Helicobacter pylori rnj, Ribonuclease J [Q9ZJI6]

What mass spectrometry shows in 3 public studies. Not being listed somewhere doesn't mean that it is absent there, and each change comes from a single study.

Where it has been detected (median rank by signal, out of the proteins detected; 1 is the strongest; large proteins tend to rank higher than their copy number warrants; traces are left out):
cultured cells | rank 230 of 1100 (3 studies, 220 to 450)

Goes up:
trypsin shaving vs no trypsin, 10 min, unfixed cells, in shaving supernatant of live Helicobacter pylori strain J99 cells: 6.2-fold (n=4)
trypsin shaving vs no trypsin, 20 min, unfixed cells, in shaving supernatant of live Helicobacter pylori strain J99 cells: 11-fold (n=4)
trypsin shaving vs no trypsin, 30 min, unfixed cells, in shaving supernatant of live Helicobacter pylori strain J99 cells: 9.1-fold (n=4)
trypsin shaving vs no trypsin, 10 min, PFA-fixed cells, in shaving supernatant of live Helicobacter pylori strain J99 cells: 2-fold (n=4)
trypsin shaving vs no trypsin, 30 min, PFA-fixed cells, in shaving supernatant of live Helicobacter pylori strain J99 cells: 2.3-fold (n=4)